== ZNF417 – Zinc finger protein 417, Homo sapiens ==

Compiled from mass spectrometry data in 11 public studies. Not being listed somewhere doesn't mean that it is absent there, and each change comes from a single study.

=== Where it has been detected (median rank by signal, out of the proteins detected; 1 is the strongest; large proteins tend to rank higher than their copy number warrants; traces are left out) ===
- Merkel cell carcinoma xenograft tumor (Homo sapiens with Mus musculus)  #5100 of 11000 (1 study)
- TEX cells  #4100 of 6800 (1 study)
- A549 cells (Homo sapiens with Influenza A virus)  #4700 of 8600 (1 study)
- HEK293 cells  #4800 of 7000 (1 study)
- RC-K8 cells  #5100 of 7800 (1 study)
- hESC-derived organoids  #5000 of 7200 (1 study)
- A-498 cells  #5200 of 7400 (1 study)

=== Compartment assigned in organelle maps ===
- nucleus  NCI-H1568 cells

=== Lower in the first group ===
- auxin-induced UPF1 depletion (24 h) vs DMSO — human HCT116 cells with auxin-inducible degron-tagged UPF1 — 1.8-fold (n=4)

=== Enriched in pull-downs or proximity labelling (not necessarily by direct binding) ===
- guanidine-extracted ECM-enriched fraction vs tissue lysis buffer soluble fraction — engineered vascular tissues (fibrin-based 3D hydrogels) from primary human aortic smooth muscle cells, deglycosylated — quantified only in GuHCl ECM (n=7)

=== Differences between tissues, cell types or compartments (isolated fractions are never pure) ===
- nucleus vs cytosol, resting cells — Homo sapiens CD4+ T cells — 2.8-fold higher (n=3)